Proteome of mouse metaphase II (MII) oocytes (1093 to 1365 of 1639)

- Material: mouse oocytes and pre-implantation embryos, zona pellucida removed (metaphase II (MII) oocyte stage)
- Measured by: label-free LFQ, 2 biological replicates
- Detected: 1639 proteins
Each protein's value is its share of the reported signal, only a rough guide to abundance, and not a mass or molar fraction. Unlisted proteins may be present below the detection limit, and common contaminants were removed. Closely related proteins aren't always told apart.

| gene | protein | amount (ppm) | found in |
| --- | --- | --- | --- |
| Rras2 | Ras-related protein R-Ras2 | 23 | 2/2 |
| Gorasp2 | Golgi reassembly-stacking protein 2 | 23 | 2/2 |
| Atl2 | Atlastin-2 | 23 | 2/2 |
| Fpgs | Folylpolyglutamate synthase, mitochondrial | 23 | 2/2 |
| Fip1l1 | Pre-mRNA 3'-end-processing factor FIP1 | 23 | 2/2 |
| Q91V76 | Ester hydrolase C11orf54 homolog | 23 | 2/2 |
| Ppid | Peptidyl-prolyl cis-trans isomerase D | 23 | 2/2 |
| Stbd1 | Starch-binding domain-containing protein 1 | 23 | 2/2 |
| Calb1 | Calbindin | 23 | 2/2 |
| Pigk | GPI-anchor transamidase | 22 | 2/2 |
| Csnk2b | Casein kinase II subunit beta | 22 | 2/2 |
| Degs1 | Sphingolipid delta(4)-desaturase DES1 | 22 | 1/2 |
| Psmd12 | 26S proteasome non-ATPase regulatory subunit 12 | 22 | 2/2 |
| Abcd3 | ATP-binding cassette sub-family D member 3 | 22 | 2/2 |
| Man2c1 | Alpha-mannosidase 2C1 | 22 | 2/2 |
| Abcf3 | ATP-binding cassette sub-family F member 3 | 22 | 2/2 |
| Ap1m1 | AP-1 complex subunit mu-1 | 22 | 1/2 |
| Ndufs1 | NADH-ubiquinone oxidoreductase 75 kDa subunit, mitochondrial | 22 | 2/2 |
| Pafah1b2 | Platelet-activating factor acetylhydrolase IB subunit alpha2 | 22 | 2/2 |
| Vti1b | Vesicle transport through interaction with t-SNAREs homolog 1B | 22 | 2/2 |
| Pdlim1 | PDZ and LIM domain protein 1 | 22 | 2/2 |
| Ndrg4 | Protein NDRG4 | 22 | 2/2 |
| Aurkc | Aurora kinase C | 21 | 2/2 |
| Atxn2l | Ataxin-2-like protein | 21 | 2/2 |
| Gnas | Guanine nucleotide-binding protein G(s) subunit alpha isoforms short | 21 | 2/2 |
| Rfc4 | Replication factor C subunit 4 | 21 | 1/2 |
| Nit2 | Omega-amidase NIT2 | 21 | 2/2 |
| Aktip | AKT-interacting protein | 21 | 2/2 |
| Psmd4 | 26S proteasome non-ATPase regulatory subunit 4 | 21 | 2/2 |
| Sgta | Small glutamine-rich tetratricopeptide repeat-containing protein alpha | 21 | 2/2 |
| Bscl2 | Seipin | 21 | 1/2 |
| Ldhd | Probable D-lactate dehydrogenase, mitochondrial | 21 | 2/2 |
| Gfus | GDP-L-fucose synthase | 21 | 2/2 |
| Ube3a | Ubiquitin-protein ligase E3A | 21 | 2/2 |
| Ap2a1 | AP-2 complex subunit alpha-1 | 21 | 2/2 |
| Pole4 | DNA polymerase epsilon subunit 4 | 21 | 2/2 |
| Hdac6 | Protein deacetylase HDAC6 | 21 | 2/2 |
| Naxd | ATP-dependent (S)-NAD(P)H-hydrate dehydratase | 21 | 2/2 |
| Aaas | Aladin | 21 | 2/2 |
| Scamp3 | Secretory carrier-associated membrane protein 3 | 20 | 2/2 |
| Ndufa5 | NADH dehydrogenase [ubiquinone] 1 alpha subcomplex subunit 5 | 20 | 2/2 |
| Cops7b | COP9 signalosome complex subunit 7b | 20 | 2/2 |
| Tax1bp1 | Tax1-binding protein 1 homolog | 20 | 2/2 |
| Asz1 | Ankyrin repeat, SAM and basic leucine zipper domain-containing protein 1 | 20 | 2/2 |
| Cip2a | Protein CIP2A | 20 | 2/2 |
| Ppp2r5c | Serine/threonine-protein phosphatase 2A 56 kDa regulatory subunit gamma isoform | 20 | 2/2 |
| Erlin2/Erlin1 | Erlin-2 | 20 | 2/2 |
| Naa30 | N-alpha-acetyltransferase 30 | 20 | 2/2 |
| Mcm6 | DNA replication licensing factor MCM6 | 20 | 2/2 |
| Micos13 | MICOS complex subunit MIC13 | 20 | 1/2 |
| Chp1 | Calcineurin B homologous protein 1 | 20 | 2/2 |
| Calu | Calumenin | 20 | 2/2 |
| Adrm1 | Proteasomal ubiquitin receptor ADRM1 | 20 | 2/2 |
| Dynlt1 | Dynein light chain Tctex-type 1 | 20 | 2/2 |
| Stub1 | E3 ubiquitin-protein ligase CHIP | 20 | 2/2 |
| Isca1 | Iron-sulfur cluster assembly 1 homolog, mitochondrial | 20 | 1/2 |
| Nif3l1 | NIF3-like protein 1 | 20 | 2/2 |
| Eif4b | Eukaryotic translation initiation factor 4B | 20 | 2/2 |
| Eif4a3 | Eukaryotic initiation factor 4A-III | 19 | 1/2 |
| Eif5b | Eukaryotic translation initiation factor 5B | 19 | 2/2 |
| Stx17 | Syntaxin-17 | 19 | 2/2 |
| Dipk2a | Divergent protein kinase domain 2A | 19 | 2/2 |
| Gfm1 | Elongation factor G, mitochondrial | 19 | 2/2 |
| Phf5a | PHD finger-like domain-containing protein 5A | 19 | 1/2 |
| Fhip1a | FHF complex subunit HOOK-interacting protein 1A | 19 | 2/2 |
| Taldo1 | Transaldolase | 19 | 1/2 |
| Suclg1 | Succinate--CoA ligase [ADP/GDP-forming] subunit alpha, mitochondrial | 19 | 2/2 |
| Vamp4 | Vesicle-associated membrane protein 4 | 19 | 2/2 |
| Ssb | Lupus La protein homolog | 19 | 2/2 |
| Rpl35 | Large ribosomal subunit protein uL29 | 19 | 1/2 |
| Blmh | Bleomycin hydrolase | 19 | 2/2 |
| Mphosph6 | M-phase phosphoprotein 6 | 19 | 1/2 |
| Rabggta | Geranylgeranyl transferase type-2 subunit alpha | 19 | 2/2 |
| Ap2m1 | AP-2 complex subunit mu | 19 | 2/2 |
| Atic | Bifunctional purine biosynthesis protein ATIC | 19 | 2/2 |
| Hnrnpab | Heterogeneous nuclear ribonucleoprotein A/B | 19 | 2/2 |
| Ndufs8 | NADH dehydrogenase [ubiquinone] iron-sulfur protein 8, mitochondrial | 19 | 2/2 |
| Mospd1 | Motile sperm domain-containing protein 1 | 19 | 2/2 |
| Synj2bp | Synaptojanin-2-binding protein | 19 | 2/2 |
| Ptpa | Serine/threonine-protein phosphatase 2A activator | 19 | 2/2 |
| Psmd14 | 26S proteasome non-ATPase regulatory subunit 14 | 19 | 2/2 |
| Pld1 | Phospholipase D1 | 19 | 2/2 |
| Iscu | Iron-sulfur cluster assembly enzyme ISCU | 19 | 2/2 |
| Rplp1 | Large ribosomal subunit protein P1 | 19 | 1/2 |
| Txndc17 | Thioredoxin domain-containing protein 17 | 19 | 1/2 |
| Gmfb | Glia maturation factor beta | 19 | 1/2 |
| Tfrc | Transferrin receptor protein 1 | 19 | 2/2 |
| Rpl19 | Large ribosomal subunit protein eL19 | 19 | 1/2 |
| Pbdc1 | Protein PBDC1 | 19 | 1/2 |
| Capn1 | Calpain-1 catalytic subunit | 18 | 2/2 |
| Hnrnpf | Heterogeneous nuclear ribonucleoprotein F | 18 | 1/2 |
| Cul2 | Cullin-2 | 18 | 2/2 |
| Rnf170 | E3 ubiquitin-protein ligase RNF170 | 18 | 1/2 |
| Trappc5 | Trafficking protein particle complex subunit 5 | 18 | 1/2 |
| Kif2a | Kinesin-like protein KIF2A | 18 | 2/2 |
| Skic8 | Superkiller complex protein 8 | 18 | 2/2 |
| Amdhd2 | N-acetylglucosamine-6-phosphate deacetylase | 18 | 2/2 |
| Dpp3 | Dipeptidyl peptidase 3 | 18 | 2/2 |
| Lamtor5 | Ragulator complex protein LAMTOR5 | 18 | 1/2 |
| Reep2 | Receptor expression-enhancing protein 2 | 18 | 1/2 |
| Timm50 | Mitochondrial import inner membrane translocase subunit TIM50 | 18 | 2/2 |
| Usp47 | Ubiquitin carboxyl-terminal hydrolase 47 | 18 | 2/2 |
| Cnn3 | Calponin-3 | 18 | 2/2 |
| Rheb | GTP-binding protein Rheb | 18 | 1/2 |
| Ndufa10 | NADH dehydrogenase [ubiquinone] 1 alpha subcomplex subunit 10, mitochondrial | 18 | 2/2 |
| Ankfy1 | Rabankyrin-5 | 18 | 2/2 |
| C2cd5 | C2 domain-containing protein 5 | 17 | 2/2 |
| Depdc7 | DEP domain-containing protein 7 | 17 | 2/2 |
| Dnajb1 | DnaJ homolog subfamily B member 1 | 17 | 2/2 |
| Atp6ap1 | V-type proton ATPase subunit S1 | 17 | 2/2 |
| Med30 | Mediator of RNA polymerase II transcription subunit 30 | 17 | 2/2 |
| Hikeshi | Protein Hikeshi | 17 | 1/2 |
| Bzw1 | eIF5-mimic protein 2 | 17 | 1/2 |
| Snrpd1 | Small nuclear ribonucleoprotein Sm D1 | 17 | 1/2 |
| Glod4 | Glyoxalase domain-containing protein 4 | 17 | 2/2 |
| Exoc1 | Exocyst complex component 1 | 17 | 2/2 |
| Dop1b | Protein DOP1B | 17 | 2/2 |
| Chek1 | Serine/threonine-protein kinase Chk1 | 17 | 2/2 |
| Eftud2 | 116 kDa U5 small nuclear ribonucleoprotein component | 17 | 2/2 |
| Znrd2 | Protein ZNRD2 | 16 | 1/2 |
| Cast | Calpastatin | 16 | 2/2 |
| Wnk2 | Serine/threonine-protein kinase WNK2 | 16 | 2/2 |
| Cds1 | Phosphatidate cytidylyltransferase 1 | 16 | 2/2 |
| Naalad2 | N-acetylated-alpha-linked acidic dipeptidase 2 | 16 | 2/2 |
| Ngly1 | Peptide-N(4)-(N-acetyl-beta-glucosaminyl)asparagine amidase | 16 | 2/2 |
| RtcA | RNA 3'-terminal phosphate cyclase | 16 | 2/2 |
| Cenpe | Centromere-associated protein E | 16 | 2/2 |
| Nup133 | Nuclear pore complex protein Nup133 | 16 | 2/2 |
| Chmp4b | Charged multivesicular body protein 4b | 16 | 2/2 |
| Cox7a2l | Cytochrome c oxidase subunit 7A2-like, mitochondrial | 16 | 2/2 |
| Rabac1 | Prenylated Rab acceptor protein 1 | 16 | 1/2 |
| Prkar1a | cAMP-dependent protein kinase type I-alpha regulatory subunit | 16 | 2/2 |
| Bcap29 | B-cell receptor-associated protein 29 | 16 | 1/2 |
| Izumo1r | Sperm-egg fusion protein Juno | 16 | 1/2 |
| Eefsec | Selenocysteine-specific elongation factor | 16 | 2/2 |
| Scamp1 | Secretory carrier-associated membrane protein 1 | 16 | 2/2 |
| Sec61a1 | Protein transport protein Sec61 subunit alpha isoform 1 | 16 | 1/2 |
| Flii | Protein flightless-1 homolog | 16 | 1/2 |
| Gltp | Glycolipid transfer protein | 16 | 1/2 |
| Amacr | Alpha-methylacyl-CoA racemase | 16 | 2/2 |
| Cpne1 | Copine-1 | 16 | 2/2 |
| Csnk2a2 | Casein kinase II subunit alpha' | 15 | 2/2 |
| Bin2 | Bridging integrator 2 | 15 | 2/2 |
| Trappc6b | Trafficking protein particle complex subunit 6B | 15 | 2/2 |
| Ndufb9 | NADH dehydrogenase [ubiquinone] 1 beta subcomplex subunit 9 | 15 | 2/2 |
| Stx8 | Syntaxin-8 | 15 | 2/2 |
| Tm9sf4 | Transmembrane 9 superfamily member 4 | 15 | 2/2 |
| Pitpna | Phosphatidylinositol transfer protein alpha isoform | 15 | 2/2 |
| Ppp4c | Serine/threonine-protein phosphatase 4 catalytic subunit | 15 | 2/2 |
| Twf1 | Twinfilin-1 | 15 | 2/2 |
| Zwilch | Protein zwilch homolog | 15 | 2/2 |
| Ndufa9 | NADH dehydrogenase [ubiquinone] 1 alpha subcomplex subunit 9, mitochondrial | 15 | 2/2 |
| Spag1 | Sperm-associated antigen 1 | 15 | 2/2 |
| Csad | Cysteine sulfinic acid decarboxylase | 15 | 2/2 |
| Lsm14a | Protein LSM14 homolog A | 15 | 1/2 |
| Cbx1 | Chromobox protein homolog 1 | 15 | 1/2 |
| Pter | N-acetyltaurine hydrolase | 15 | 2/2 |
| Fam83g | Protein FAM83G | 15 | 2/2 |
| Mff | Mitochondrial fission factor | 15 | 1/2 |
| Dpcd | Protein DPCD | 14 | 2/2 |
| Nomo1 | BOS complex subunit NOMO1 | 14 | 2/2 |
| Rrm2 | Ribonucleoside-diphosphate reductase subunit M2 | 14 | 1/2 |
| Oxct1 | Succinyl-CoA:3-ketoacid coenzyme A transferase 1, mitochondrial | 14 | 2/2 |
| Gnpnat1 | Glucosamine 6-phosphate N-acetyltransferase | 14 | 2/2 |
| Cars1 | Cysteine--tRNA ligase, cytoplasmic | 14 | 2/2 |
| Ap3b1 | AP-3 complex subunit beta-1 | 14 | 1/2 |
| Cul3 | Cullin-3 | 14 | 2/2 |
| Golga2 | Golgin subfamily A member 2 | 14 | 2/2 |
| Fermt2 | Fermitin family homolog 2 | 14 | 2/2 |
| H1.8 | Histone H1.8 | 14 | 2/2 |
| Rps15 | Small ribosomal subunit protein uS19 | 13 | 2/2 |
| Txn | Thioredoxin | 13 | 1/2 |
| Sf3b1 | Splicing factor 3B subunit 1 | 13 | 2/2 |
| Hspbp1 | Hsp70-binding protein 1 | 13 | 2/2 |
| Gfer | FAD-linked sulfhydryl oxidase ALR | 13 | 1/2 |
| Aldh3a2 | Aldehyde dehydrogenase family 3 member A2 | 13 | 2/2 |
| Elac2 | Zinc phosphodiesterase ELAC protein 2 | 13 | 2/2 |
| Picalm | Phosphatidylinositol-binding clathrin assembly protein | 13 | 2/2 |
| Uqcc2 | Ubiquinol-cytochrome c reductase complex assembly factor 2 | 13 | 1/2 |
| Mfn1 | Mitofusin-1 | 13 | 2/2 |
| Lsm4 | U6 snRNA-associated Sm-like protein LSm4 | 13 | 1/2 |
| Lactb | Serine beta-lactamase-like protein LACTB, mitochondrial | 13 | 2/2 |
| Patl2 | Protein PAT1 homolog 2 | 12 | 2/2 |
| Ndufv1 | NADH dehydrogenase [ubiquinone] flavoprotein 1, mitochondrial | 12 | 1/2 |
| Ppp1cc | Serine/threonine-protein phosphatase PP1-gamma catalytic subunit | 12 | 1/2 |
| Ptpn18 | Tyrosine-protein phosphatase non-receptor type 18 | 12 | 1/2 |
| Hacd3 | Very-long-chain (3R)-3-hydroxyacyl-CoA dehydratase 3 | 12 | 2/2 |
| Pkn3 | Serine/threonine-protein kinase N3 | 12 | 1/2 |
| Eif3e | Eukaryotic translation initiation factor 3 subunit E | 12 | 1/2 |
| Prkag1 | 5'-AMP-activated protein kinase subunit gamma-1 | 12 | 2/2 |
| Eif4e | Eukaryotic translation initiation factor 4E | 12 | 1/2 |
| Hypk | Huntingtin-interacting protein K | 12 | 2/2 |
| C1qbp | Complement component 1 Q subcomponent-binding protein, mitochondrial | 12 | 1/2 |
| Tpr | Nucleoprotein TPR | 12 | 2/2 |
| Eif4a2 | Eukaryotic initiation factor 4A-II | 12 | 1/2 |
| Dnaaf5 | Dynein axonemal assembly factor 5 | 12 | 2/2 |
| Sec22a | Vesicle-trafficking protein SEC22a | 12 | 2/2 |
| Ppp4r1 | Serine/threonine-protein phosphatase 4 regulatory subunit 1 | 12 | 2/2 |
| Nup107 | Nuclear pore complex protein Nup107 | 12 | 2/2 |
| Ctnnb1 | Catenin beta-1 | 11 | 1/2 |
| Nploc4 | Nuclear protein localization protein 4 homolog | 11 | 1/2 |
| Uqcrh | Cytochrome b-c1 complex subunit 6, mitochondrial | 11 | 1/2 |
| Pdcd6 | Programmed cell death protein 6 | 11 | 1/2 |
| Atp5if1 | ATPase inhibitor, mitochondrial | 11 | 1/2 |
| Dclk2 | Serine/threonine-protein kinase DCLK2 | 11 | 2/2 |
| Brox | BRO1 domain-containing protein BROX | 11 | 1/2 |
| Gdi1 | Rab GDP dissociation inhibitor alpha | 11 | 1/2 |
| Ahcyl1 | S-adenosylhomocysteine hydrolase-like protein 1 | 11 | 1/2 |
| Rtn3 | Reticulon-3 | 11 | 1/2 |
| Farsa | Phenylalanine--tRNA ligase alpha subunit | 11 | 2/2 |
| Rps21 | Small ribosomal subunit protein eS21 | 11 | 1/2 |
| Txn2 | Thioredoxin, mitochondrial | 11 | 1/2 |
| Eif3f | Eukaryotic translation initiation factor 3 subunit F | 11 | 1/2 |
| Mdm4 | Protein Mdm4 | 11 | 1/2 |
| Lipt2 | Octanoyl-[acyl-carrier-protein]:protein N-octanoyltransferase LIPT2, mitochondrial | 11 | 2/2 |
| Diras2 | GTP-binding protein Di-Ras2 | 11 | 2/2 |
| Chmp5 | Charged multivesicular body protein 5 | 11 | 1/2 |
| Me1 | NADP-dependent malic enzyme | 11 | 2/2 |
| Slc12a7 | Solute carrier family 12 member 7 | 11 | 2/2 |
| Ssbp1 | Single-stranded DNA-binding protein, mitochondrial | 11 | 1/2 |
| Tfb1m | Dimethyladenosine transferase 1, mitochondrial | 11 | 2/2 |
| Prkcd | Protein kinase C delta type | 11 | 1/2 |
| Eps15 | Epidermal growth factor receptor substrate 15 | 11 | 2/2 |
| Psap | Prosaposin | 11 | 1/2 |
| Zfpl1 | Zinc finger protein-like 1 | 11 | 2/2 |
| Ube2h | Ubiquitin-conjugating enzyme E2 H | 11 | 1/2 |
| Tmem11 | Transmembrane protein 11, mitochondrial | 11 | 1/2 |
| Pdia5 | Protein disulfide-isomerase A5 | 10 | 2/2 |
| Snrpe | Small nuclear ribonucleoprotein E | 10 | 1/2 |
| Mtus1 | Microtubule-associated tumor suppressor 1 homolog | 10 | 1/2 |
| Cacfd1 | Calcium channel flower homolog | 10 | 1/2 |
| Vapb | Vesicle-associated membrane protein-associated protein B | 10 | 1/2 |
| Dnajc11 | DnaJ homolog subfamily C member 11 | 10 | 1/2 |
| Dlgap4 | Disks large-associated protein 4 | 10 | 1/2 |
| Prpf8 | Pre-mRNA-processing-splicing factor 8 | 10 | 2/2 |
| Lrrc57 | Leucine-rich repeat-containing protein 57 | 10 | 1/2 |
| Ppih | Peptidyl-prolyl cis-trans isomerase H | 10 | 1/2 |
| Selenof | Selenoprotein F | 10 | 1/2 |
| Acsl4 | Long-chain-fatty-acid--CoA ligase 4 | 10 | 1/2 |
| Pik3c3 | Phosphatidylinositol 3-kinase catalytic subunit type 3 | 10 | 2/2 |
| Fkbp8 | Peptidyl-prolyl cis-trans isomerase FKBP8 | 10 | 1/2 |
| Atg12 | Ubiquitin-like protein ATG12 | 10 | 1/2 |
| Pcyox1 | Prenylcysteine oxidase 1 | 9.9 | 1/2 |
| Dctn1 | Dynactin subunit 1 | 9.9 | 1/2 |
| Ndufs2 | NADH dehydrogenase [ubiquinone] iron-sulfur protein 2, mitochondrial | 9.8 | 1/2 |
| Fam107b | Protein FAM107B | 9.8 | 1/2 |
| Baiap2l1 | BAR/IMD domain-containing adapter protein 2-like 1 | 9.8 | 2/2 |
| Ttc5 | Tetratricopeptide repeat protein 5 | 9.7 | 1/2 |
| Nup160 | Nuclear pore complex protein Nup160 | 9.6 | 2/2 |
| Cdh1 | Cadherin-1 | 9.6 | 2/2 |
| Ntpcr | Cancer-related nucleoside-triphosphatase homolog | 9.6 | 2/2 |
| Atp2b1/Atp2b4 | Plasma membrane calcium-transporting ATPase 1 | 9.6 | 2/2 |
| Oog3 | Oogenesin-3 | 9.5 | 1/2 |
| Nat14 | Probable N-acetyltransferase 14 | 9.4 | 1/2 |
| Cpne3 | Copine-3 | 9.4 | 1/2 |
| Trip12 | E3 ubiquitin-protein ligase TRIP12 | 9.3 | 2/2 |
| Gng12 | Guanine nucleotide-binding protein G(I)/G(S)/G(O) subunit gamma-12 | 9.3 | 1/2 |
| Apool | MICOS complex subunit Mic27 | 9.3 | 1/2 |
| Kctd3 | BTB/POZ domain-containing protein KCTD3 | 9.2 | 2/2 |
| Wdr11 | WD repeat-containing protein 11 | 9.2 | 1/2 |
| Golph3 | Golgi phosphoprotein 3 | 9.1 | 2/2 |
| Sptan1 | Spectrin alpha chain, non-erythrocytic 1 | 9.1 | 2/2 |
| Fars2 | Phenylalanine--tRNA ligase, mitochondrial | 9.1 | 1/2 |
| Rnf14 | E3 ubiquitin-protein ligase RNF14 | 9.1 | 2/2 |
| Oosp2 | Oocyte-secreted protein 2 | 9 | 1/2 |
| Msh6 | DNA mismatch repair protein Msh6 | 8.9 | 1/2 |
| Mrpl12 | Large ribosomal subunit protein bL12m | 8.9 | 1/2 |
| Sh3bgrl2 | SH3 domain-binding glutamic acid-rich-like protein 2 | 8.8 | 1/2 |
| Farsb | Phenylalanine--tRNA ligase beta subunit | 8.8 | 2/2 |
| Dcaf11 | DDB1- and CUL4-associated factor 11 | 8.8 | 2/2 |
| Rcn2 | Reticulocalbin-2 | 8.8 | 1/2 |
| Nudt14 | Uridine diphosphate glucose pyrophosphatase NUDT14 | 8.8 | 1/2 |
| Arhgap12 | Rho GTPase-activating protein 12 | 8.8 | 1/2 |